Chronic high-altitude hypoxia and endocannabinoid lipids in uterine arteries of non-pregnant sheep

Non-pregnant ewes were housed at a high-altitude research station (3800 m) for more than 100 days and compared with ewes kept near sea level. Uterine arteries were taken and measured on a targeted LC-MS/MS panel of endocannabinoids and related lipids. These include monoacylglycerols such as 2-arachidonoylglycerol and N-acylethanolamines such as anandamide.

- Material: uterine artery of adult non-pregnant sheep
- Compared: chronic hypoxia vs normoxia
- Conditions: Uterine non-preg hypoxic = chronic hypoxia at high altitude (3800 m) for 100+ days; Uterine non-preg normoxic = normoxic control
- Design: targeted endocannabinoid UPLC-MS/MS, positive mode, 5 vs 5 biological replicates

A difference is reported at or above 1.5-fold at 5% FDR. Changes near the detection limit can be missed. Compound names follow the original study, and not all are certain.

Of 14 compounds tested, 1 was higher and 1 lower in “Uterine non-preg hypoxic” than in “Uterine non-preg normoxic”.

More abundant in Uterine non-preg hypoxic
{"molecule": "MG 18:2", "fold change": "1.9x", "replicates agreeing": "5/5"}

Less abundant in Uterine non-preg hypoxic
{"molecule": "NAE 18:3", "fold change": "3.6x", "replicates agreeing": "5/5"}

Two lipids that shift are both derived from dietary polyunsaturated fatty acids. One is a linoleic acid monoacylglycerol, which is higher under hypoxia, and the other is the alpha-linolenic acid ethanolamide, which is lower.